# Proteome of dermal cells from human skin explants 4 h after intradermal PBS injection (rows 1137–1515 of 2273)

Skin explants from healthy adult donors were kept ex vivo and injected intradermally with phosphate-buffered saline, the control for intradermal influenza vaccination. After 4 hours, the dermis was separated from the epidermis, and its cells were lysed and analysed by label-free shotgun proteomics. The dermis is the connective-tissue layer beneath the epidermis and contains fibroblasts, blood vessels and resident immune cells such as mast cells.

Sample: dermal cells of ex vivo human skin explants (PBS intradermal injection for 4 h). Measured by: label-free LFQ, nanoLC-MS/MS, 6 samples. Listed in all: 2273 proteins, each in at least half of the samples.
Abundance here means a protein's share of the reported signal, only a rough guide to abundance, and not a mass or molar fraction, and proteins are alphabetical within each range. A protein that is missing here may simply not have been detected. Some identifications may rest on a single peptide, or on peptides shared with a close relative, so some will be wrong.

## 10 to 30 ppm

| gene name | protein |
| --- | --- |
| AARS1 | Alanine--tRNA ligase, cytoplasmic |
| ABHD11 | sn-1-specific diacylglycerol lipase ABHD11 |
| ACE | Angiotensin-converting enzyme |
| ACIN1 | Apoptotic chromatin condensation inducer in the nucleus |
| ACP2 | Lysosomal acid phosphatase |
| ACP5 | Tartrate-resistant acid phosphatase type 5 |
| ACSL1 | Long-chain-fatty-acid--CoA ligase 1 |
| ACSS1 | Acetyl-coenzyme A synthetase 2-like, mitochondrial |
| ADAM15 | Disintegrin and metalloproteinase domain-containing protein 15 |
| ADK | Adenosine kinase |
| AGO3 | Protein argonaute-3 |
| AGPS | Alkyldihydroxyacetonephosphate synthase, peroxisomal |
| AGRN | Agrin |
| AIMP2 | Aminoacyl tRNA synthase complex-interacting multifunctional protein 2 |
| AK3 | GTP:AMP phosphotransferase AK3, mitochondrial |
| ALDH5A1 | Succinate-semialdehyde dehydrogenase, mitochondrial |
| ALDH6A1 | Methylmalonate-semialdehyde/malonate-semialdehyde dehydrogenase [acylating], mitochondrial |
| ALOX5 | Polyunsaturated fatty acid 5-lipoxygenase |
| ANKRD35 | Ankyrin repeat domain-containing protein 35 |
| ANO6 | Anoctamin-6 |
| ANXA8L1/ANXA8 | Annexin A8-like protein 1 |
| AP1S1 | AP-1 complex subunit sigma-1A |
| APEH | Acylamino-acid-releasing enzyme |
| APOBR | Apolipoprotein B receptor |
| AQR | RNA helicase aquarius |
| ARAP1 | Arf-GAP with Rho-GAP domain, ANK repeat and PH domain-containing protein 1 |
| ARL1 | ADP-ribosylation factor-like protein 1 |
| ATG5 | Autophagy protein 5 |
| ATG7 | Ubiquitin-like modifier-activating enzyme ATG7 |
| ATP13A1 | Endoplasmic reticulum transmembrane helix translocase |
| ATP5F1C | ATP synthase F(1) complex subunit gamma, mitochondrial |
| ATP6AP1 | V-type proton ATPase subunit S1 |
| ATP6V1D | V-type proton ATPase subunit D |
| ATP6V1H | V-type proton ATPase subunit H |
| BAX | Apoptosis regulator BAX |
| BCAP31 | B-cell receptor-associated protein 31 |
| BCLAF1 | Bcl-2-associated transcription factor 1 |
| BICDL2 | BICD family-like cargo adapter 2 |
| BLMH | Bleomycin hydrolase |
| BOD1L1 | Biorientation of chromosomes in cell division protein 1-like 1 |
| BPGM | Bisphosphoglycerate mutase |
| BUB3 | Mitotic checkpoint protein BUB3 |
| CA2 | Carbonic anhydrase 2 |
| CADM4 | Cell adhesion molecule 4 |
| CAPNS2 | Calpain small subunit 2 |
| CARM1 | Histone-arginine methyltransferase CARM1 |
| CARS1 | Cysteine--tRNA ligase, cytoplasmic |
| CAST | Calpastatin |
| CCDC22 | Coiled-coil domain-containing protein 22 |
| CCDC6 | Coiled-coil domain-containing protein 6 |
| CCNY | Cyclin-Y |
| CCS | Copper chaperone for superoxide dismutase |
| CD163L1 | Scavenger receptor cysteine-rich type 1 protein M160 |
| CDC37 | Hsp90 co-chaperone Cdc37 |
| CDK2/CDK3 | Cyclin-dependent kinase 2 |
| CHCHD3 | MICOS complex subunit MIC19 |
| CHID1 | Chitinase domain-containing protein 1 |
| CHKB | Choline/ethanolamine kinase |
| CIAO2B | Cytosolic iron-sulfur assembly component 2B |
| CLEC11A | C-type lectin domain family 11 member A |
| CLTB | Clathrin light chain B |
| CMPK1 | UMP-CMP kinase |
| CNPY4 | Protein canopy homolog 4 |
| COL18A1 | Collagen alpha-1(XVIII) chain |
| COL6A5 | Collagen alpha-5(VI) chain |
| COPG2 | Coatomer subunit gamma-2 |
| COPS2 | COP9 signalosome complex subunit 2 |
| COX4I1 | Cytochrome c oxidase subunit 4 isoform 1, mitochondrial |
| CRKL | Crk-like protein |
| CRYL1 | Lambda-crystallin homolog |
| CRYZ | Quinone oxidoreductase |
| CSNK2A2 | Casein kinase II subunit alpha' |
| CSTF2/CSTF2T | Cleavage stimulation factor subunit 2 |
| CTNND1 | Catenin delta-1 |
| CUL3 | Cullin-3 |
| CUL4A/CUL4B | Cullin-4A |
| CYP2S1 | Cytochrome P450 2S1 |
| DARS2 | Aspartate--tRNA ligase, mitochondrial |
| DCLK1 | Serine/threonine-protein kinase DCLK1 |
| DCN | Decorin |
| DDX27 | Probable ATP-dependent RNA helicase DDX27 |
| DDX3X/DDX3Y/DDX4 | ATP-dependent RNA helicase DDX3X |
| DEGS1 | Sphingolipid delta(4)-desaturase DES1 |
| DFFA | DNA fragmentation factor subunit alpha |
| DGLUCY | D-glutamate cyclase, mitochondrial |
| DIABLO | Diablo IAP-binding mitochondrial protein |
| DKC1 | H/ACA ribonucleoprotein complex subunit DKC1 |
| DNAJB12 | DnaJ homolog subfamily B member 12 |
| DPF2 | Zinc finger protein ubi-d4 |
| DR1 | Protein Dr1 |
| DSC1 | Desmocollin-1 |
| DST | Dystonin |
| DYNC1I2 | Cytoplasmic dynein 1 intermediate chain 2 |
| DYSF | Dysferlin |
| ECPAS | Proteasome adapter and scaffold protein ECM29 |
| EEFSEC | Selenocysteine-specific elongation factor |
| EHHADH | Peroxisomal bifunctional enzyme |
| EIF2B3 | Translation initiation factor eIF2B subunit gamma |
| EIF3J | Eukaryotic translation initiation factor 3 subunit J |
| EIF4A2 | Eukaryotic initiation factor 4A-II |
| EIF4B | Eukaryotic translation initiation factor 4B |
| EMC1 | ER membrane protein complex subunit 1 |
| EML2 | Echinoderm microtubule-associated protein-like 2 |
| ENDOD1 | Endonuclease domain-containing 1 protein |
| ENG | Endoglin |
| ENPEP | Glutamyl aminopeptidase |
| EPHX2 | Bifunctional epoxide hydrolase 2 |
| EPS15L1 | Epidermal growth factor receptor substrate 15-like 1 |
| ERP29 | Endoplasmic reticulum resident protein 29 |
| ETF1 | Eukaryotic peptide chain release factor subunit 1 |
| ETFA | Electron transfer flavoprotein subunit alpha, mitochondrial |
| EXOC3 | Exocyst complex component 3 |
| EXOSC5 | Exosome complex component RRP46 |
| EXOSC6 | Exosome complex component MTR3 |
| FAM162A | Protein FAM162A |
| FAM83C | Protein FAM83C |
| FARSA | Phenylalanine--tRNA ligase alpha subunit |
| FBXL8 | F-box/LRR-repeat protein 8 |
| FBXO7 | F-box only protein 7 |
| FDXR | NADPH:adrenodoxin oxidoreductase, mitochondrial |
| FLG2 | Filaggrin-2 |
| FLOT2 | Flotillin-2 |
| FTSJ3 | pre-rRNA 2'-O-ribose RNA methyltransferase FTSJ3 |
| GALT | Galactose-1-phosphate uridylyltransferase |
| GAPVD1 | GTPase-activating protein and VPS9 domain-containing protein 1 |
| GCDH | Glutaryl-CoA dehydrogenase, mitochondrial |
| GHDC | GH3 domain-containing protein |
| GIT1 | ARF GTPase-activating protein GIT1 |
| GNL1 | Guanine nucleotide-binding protein-like 1 |
| GOLGA4 | Golgin subfamily A member 4 |
| GOLIM4 | Golgi integral membrane protein 4 |
| GRN | Progranulin |
| GYG1 | Glycogenin-1 |
| HAAO | 3-hydroxyanthranilate 3,4-dioxygenase |
| HAT1 | Histone acetyltransferase type B catalytic subunit |
| HDGF | Hepatoma-derived growth factor |
| HDHD5 | Haloacid dehalogenase-like hydrolase domain-containing 5 |
| HECTD3 | E3 ubiquitin-protein ligase HECTD3 |
| HLA-DPA1 | HLA class II histocompatibility antigen, DP alpha 1 chain |
| HLA-DQB1/HLA-DQB2 | HLA class II histocompatibility antigen, DQ beta 1 chain |
| HMG20A | High mobility group protein 20A |
| HNRNPF | Heterogeneous nuclear ribonucleoprotein F |
| HNRNPH2 | Heterogeneous nuclear ribonucleoprotein H2 |
| HNRNPL | Heterogeneous nuclear ribonucleoprotein L |
| HPCAL1/HPCA/NCALD | Hippocalcin-like protein 1 |
| HS1BP3 | HCLS1-binding protein 3 |
| HSDL2 | Hydroxysteroid dehydrogenase-like protein 2 |
| HSPG2 | Basement membrane-specific heparan sulfate proteoglycan core protein |
| HTT | Huntingtin |
| IFI35 | Interferon-induced 35 kDa protein |
| IMPDH2 | Inosine-5'-monophosphate dehydrogenase 2 |
| INPP5D | Phosphatidylinositol 3,4,5-trisphosphate 5-phosphatase 1 |
| IPO4 | Importin-4 |
| IRF3 | Interferon regulatory factor 3 |
| ISOC1 | Isochorismatase domain-containing protein 1 |
| ITGB5 | Integrin beta-5 |
| KBTBD11 | Kelch repeat and BTB domain-containing protein 11 |
| KDM1A | Lysine-specific histone demethylase 1A |
| KEAP1 | Kelch-like ECH-associated protein 1 |
| KLC1/KLC2 | Kinesin light chain 1 |
| KRT13 | Keratin, type I cytoskeletal 13 |
| KRT31/KRT33A/KRT34 | Keratin, type I cuticular Ha1 |
| KRT35 | Keratin, type I cuticular Ha5 |
| KRT4 | Keratin, type II cytoskeletal 4 |
| KRT6B | Keratin, type II cytoskeletal 6B |
| KRT83/KRT81 | Keratin, type II cuticular Hb3 |
| KRT85 | Keratin, type II cuticular Hb5 |
| LAMA5 | Laminin subunit alpha-5 |
| LAMTOR1 | Ragulator complex protein LAMTOR1 |
| LANCL2 | LanC-like protein 2 |
| LARS1 | Leucine--tRNA ligase, cytoplasmic |
| LCN1/LCN1P1 | Lipocalin-1 |
| LDHB | L-lactate dehydrogenase B chain |
| LMF2 | Lipase maturation factor 2 |
| LSM1 | U6 snRNA-associated Sm-like protein LSm1 |
| MAGOH | Protein mago nashi homolog |
| MAN2A1 | Alpha-mannosidase 2 |
| MAN2B2 | Epididymis-specific alpha-mannosidase |
| MAOA | Amine oxidase [flavin-containing] A |
| MAPK3 | Mitogen-activated protein kinase 3 |
| MARS1 | Methionine--tRNA ligase, cytoplasmic |
| MCCC2 | Methylcrotonoyl-CoA carboxylase beta chain, mitochondrial |
| MCM6 | DNA replication licensing factor MCM6 |
| MDH1 | Malate dehydrogenase, cytoplasmic |
| MEMO1 | Protein MEMO1 |
| MFN2 | Mitofusin-2 |
| MICALL1 | MICAL-like protein 1 |
| MON2 | Protein MON2 homolog |
| MOV10 | Helicase MOV-10 |
| MPRIP | Myosin phosphatase Rho-interacting protein |
| MRGPRF | Mas-related G-protein coupled receptor member F |
| MRPS34 | Small ribosomal subunit protein mS34 |
| MTCH1 | Mitochondrial carrier homolog 1 |
| MTHFD1 | C-1-tetrahydrofolate synthase, cytoplasmic |
| MYO1D | Unconventional myosin-Id |
| NAA20 | N-alpha-acetyltransferase 20 |
| NACA | Nascent polypeptide-associated complex subunit alpha |
| NAE1 | NEDD8-activating enzyme E1 regulatory subunit |
| NAP1L1 | Nucleosome assembly protein 1-like 1 |
| NBAS | NBAS subunit of NRZ tethering complex |
| NCBP1 | Nuclear cap-binding protein subunit 1 |
| NCKAP1 | Nck-associated protein 1 |
| NCSTN | Nicastrin |
| NDUFA8 | NADH dehydrogenase [ubiquinone] 1 alpha subcomplex subunit 8 |
| NDUFV2 | NADH dehydrogenase [ubiquinone] flavoprotein 2, mitochondrial |
| NELFB | Negative elongation factor B |
| NIF3L1 | NIF3-like protein 1 |
| NPC1 | NPC intracellular cholesterol transporter 1 |
| NPEPL1 | Probable aminopeptidase NPEPL1 |
| NRDC | Nardilysin |
| NSDHL | Sterol-4-alpha-carboxylate 3-dehydrogenase, decarboxylating |
| NTPCR | Cancer-related nucleoside-triphosphatase |
| NUDT16L1 | Tudor-interacting repair regulator protein |
| NUDT19 | Acyl-coenzyme A diphosphatase NUDT19 |
| NUP133 | Nuclear pore complex protein Nup133 |
| NUP205 | Nuclear pore complex protein Nup205 |
| NUP35 | Nucleoporin NUP35 |
| NUP43 | Nucleoporin Nup43 |
| NUP62 | Nuclear pore glycoprotein p62 |
| OAT | Ornithine aminotransferase, mitochondrial |
| OCIAD1 | OCIA domain-containing protein 1 |
| ODR4 | Protein odr-4 homolog |
| OPLAH | 5-oxoprolinase |
| PABPC1/PABPC3/PABPC4/… | Polyadenylate-binding protein 1 |
| PAK2/PAK3 | Serine/threonine-protein kinase PAK 2 |
| PDCD5 | Programmed cell death protein 5 |
| PDE12 | 2',5'-phosphodiesterase 12 |
| PDK3 | [Pyruvate dehydrogenase (acetyl-transferring)] kinase isozyme 3, mitochondrial |
| PDLIM1 | PDZ and LIM domain protein 1 |
| PELP1 | Proline-, glutamic acid- and leucine-rich protein 1 |
| PERP | p53 apoptosis effector related to PMP-22 |
| PGM3 | Phosphoacetylglucosamine mutase |
| PHYKPL | 5-phosphohydroxy-L-lysine phospho-lyase |
| PIP4K2C | Phosphatidylinositol 5-phosphate 4-kinase type-2 gamma |
| PITPNB | Phosphatidylinositol transfer protein beta isoform |
| PLOD1 | Procollagen-lysine,2-oxoglutarate 5-dioxygenase 1 |
| PLSCR1 | Phospholipid scramblase 1 |
| PODXL | Podocalyxin |
| POFUT2 | GDP-fucose protein O-fucosyltransferase 2 |
| POLDIP2 | Polymerase delta-interacting protein 2 |
| POR | NADPH--cytochrome P450 reductase |
| PPA1 | Inorganic pyrophosphatase |
| PPOX | Protoporphyrinogen oxidase |
| PPP1CB | Serine/threonine-protein phosphatase PP1-beta catalytic subunit |
| PPP1R7 | Protein phosphatase 1 regulatory subunit 7 |
| PRDX5 | Peroxiredoxin-5, mitochondrial |
| PRKAA1/PRKAA2 | 5'-AMP-activated protein kinase catalytic subunit alpha-1 |
| PRKRA | Interferon-inducible double-stranded RNA-dependent protein kinase activator A |
| PRNP | Major prion protein |
| PRPF6 | Pre-mRNA-processing factor 6 |
| PSMD13 | 26S proteasome non-ATPase regulatory subunit 13 |
| PSMD14 | 26S proteasome non-ATPase regulatory subunit 14 |
| PTGES2 | Prostaglandin E synthase 2 |
| PTGR3 | Prostaglandin reductase 3 |
| PTPA | Serine/threonine-protein phosphatase 2A activator |
| PTPN11 | Tyrosine-protein phosphatase non-receptor type 11 |
| PTPN6 | Tyrosine-protein phosphatase non-receptor type 6 |
| PTX3 | Pentraxin-related protein PTX3 |
| PUF60 | Poly(U)-binding-splicing factor PUF60 |
| PUS1 | Pseudouridylate synthase 1 homolog |
| RAB1B/RAB1C/RAB1A | Ras-related protein Rab-1B |
| RAB3GAP1 | Rab3 GTPase-activating protein catalytic subunit |
| RAB4A/RAB4B | Ras-related protein Rab-4A |
| RABEP1 | Rab GTPase-binding effector protein 1 |
| RAD50 | DNA repair protein RAD50 |
| RAE1 | mRNA export factor RAE1 |
| RANGAP1 | Ran GTPase-activating protein 1 |
| RASAL3 | RAS protein activator like-3 |
| RBM3 | RNA-binding protein 3 |
| RBM39 | RNA-binding protein 39 |
| RCC1 | Regulator of chromosome condensation |
| RCN3 | Reticulocalbin-3 |
| RDH14 | Retinol dehydrogenase 14 |
| RHOG | Rho-related GTP-binding protein RhoG |
| RILPL1 | RILP-like protein 1 |
| RNASE3 | Eosinophil cationic protein |
| RNF113A | E3 ubiquitin-protein ligase RNF113A |
| RNPS1 | RNA-binding protein with serine-rich domain 1 |
| RPL15 | Large ribosomal subunit protein eL15 |
| RPL18 | Large ribosomal subunit protein eL18 |
| RPL18A | Large ribosomal subunit protein eL20 |
| RPL24 | Large ribosomal subunit protein eL24 |
| RPL27 | Large ribosomal subunit protein eL27 |
| RPL4 | Large ribosomal subunit protein uL4 |
| RPL7 | Large ribosomal subunit protein uL30 |
| RPL9 | Large ribosomal subunit protein uL6 |
| RPS10 | Small ribosomal subunit protein eS10 |
| RPS11 | Small ribosomal subunit protein uS17 |
| RPS16 | Small ribosomal subunit protein uS9 |
| RPS3A | Small ribosomal subunit protein eS1 |
| RPS9 | Small ribosomal subunit protein uS4 |
| RRAGC/RRAGD | Ras-related GTP-binding protein C |
| RRAS2 | Ras-related protein R-Ras2 |
| RRP9 | U3 small nucleolar RNA-interacting protein 2 |
| RSL1D1 | Ribosomal L1 domain-containing protein 1 |
| RSRC2 | Arginine/serine-rich coiled-coil protein 2 |
| RTCA | RNA 3'-terminal phosphate cyclase |
| RWDD4 | RWD domain-containing protein 4 |
| SAFB | Scaffold attachment factor B1 |
| SAMM50 | Sorting and assembly machinery component 50 homolog |
| SARS1 | Serine--tRNA ligase, cytoplasmic |
| SCCPDH | Saccharopine dehydrogenase-like oxidoreductase |
| SCFD1 | Sec1 family domain-containing protein 1 |
| SCO2 | Protein SCO2 homolog, mitochondrial |
| SCRN1 | Secernin-1 |
| SEC23B | Protein transport protein Sec23B |
| SEC24B | Protein transport protein Sec24B |
| SELP | P-selectin |
| SEPTIN8 | Septin-8 |
| SERPINB5 | Serpin B5 |
| SERPIND1 | Heparin cofactor 2 |
| SF3A3 | Splicing factor 3A subunit 3 |
| SF3B2 | Splicing factor 3B subunit 2 |
| SH3GLB1 | Endophilin-B1 |
| SHMT2 | Serine hydroxymethyltransferase, mitochondrial |
| SLAIN2 | SLAIN motif-containing protein 2 |
| SLC25A6/SLC25A4 | ADP/ATP translocase 3 |
| SLC2A1 | Solute carrier family 2, facilitated glucose transporter member 1 |
| SLC3A2 | Amino acid transporter heavy chain SLC3A2 |
| SMARCE1 | SWI/SNF-related matrix-associated actin-dependent regulator of chromatin subfamily E member 1 |
| SMC3 | Structural maintenance of chromosomes protein 3 |
| SNX1 | Sorting nexin-1 |
| SNX17 | Sorting nexin-17 |
| SNX2 | Sorting nexin-2 |
| SNX6 | Sorting nexin-6 |
| SPINK5 | Serine protease inhibitor Kazal-type 5 |
| SPTBN2 | Spectrin beta chain, non-erythrocytic 2 |
| SPTLC1 | Serine palmitoyltransferase 1 |
| SSH3 | Protein phosphatase Slingshot homolog 3 |
| STAT1 | Signal transducer and activator of transcription 1-alpha/beta |
| STAT2 | Signal transducer and activator of transcription 2 |
| STRN | Striatin |
| SUB1 | Activated RNA polymerase II transcriptional coactivator p15 |
| SUOX | Sulfite oxidase, mitochondrial |
| SYNM | Synemin |
| TAP2 | Antigen peptide transporter 2 |
| TBC1D17 | TBC1 domain family member 17 |
| TBC1D4/TBC1D1 | TBC1 domain family member 4 |
| TBCA | Tubulin-specific chaperone A |
| THOP1 | Thimet oligopeptidase |
| TM9SF2 | Transmembrane 9 superfamily member 2 |
| TM9SF4 | Transmembrane 9 superfamily member 4 |
| TMED1 | Transmembrane emp24 domain-containing protein 1 |
| TMED10 | Transmembrane emp24 domain-containing protein 10 |
| TMEM11 | Transmembrane protein 11, mitochondrial |
| TMF1 | TATA element modulatory factor |
| TMLHE | Trimethyllysine dioxygenase, mitochondrial |
| TMX1 | Thioredoxin-related transmembrane protein 1 |
| TNPO3 | Transportin-3 |
| TNS2 | Tensin-2 |
| TOLLIP | Toll-interacting protein |
| TOM1 | Target of Myb1 membrane trafficking protein |
| TPD52L2 | Tumor protein D54 |
| TRIM25 | E3 ubiquitin/ISG15 ligase TRIM25 |
| TRIM29 | Tripartite motif-containing protein 29 |
| TRIP11 | Thyroid receptor-interacting protein 11 |
| TST | Thiosulfate sulfurtransferase |
| TTC1 | Tetratricopeptide repeat protein 1 |
| TUBA4A | Tubulin alpha-4A chain |
| TUBB1 | Tubulin beta-1 chain |
| TXLNA | Alpha-taxilin |
| TXNRD2 | Thioredoxin reductase 2, mitochondrial |
| TYRP1 | 5,6-dihydroxyindole-2-carboxylic acid oxidase |
| UBE2N/UBE2NL | Ubiquitin-conjugating enzyme E2 N |
| UBE2O | (E3-independent) E2 ubiquitin-conjugating enzyme |
| UBR4 | E3 ubiquitin-protein ligase UBR4 |
| UGDH | UDP-glucose 6-dehydrogenase |
| UNC45A | Protein unc-45 homolog A |
| USP15 | Ubiquitin carboxyl-terminal hydrolase 15 |
| USP7 | Ubiquitin carboxyl-terminal hydrolase 7 |
| VDAC2 | Non-selective voltage-gated ion channel VDAC2 |
| VPS18 | Vacuolar protein sorting-associated protein 18 homolog |
| VPS4B/FIGNL1 | Vacuolar protein sorting-associated protein 4B |
| VTN | Vitronectin |
| WDR81 | WD repeat-containing protein 81 |
| WRNIP1 | ATPase WRNIP1 |
| XPO7 | Exportin-7 |
| YWHAH | 14-3-3 protein eta |
| ZNF92/ZNF273/ZNF430 | Zinc finger protein 92 |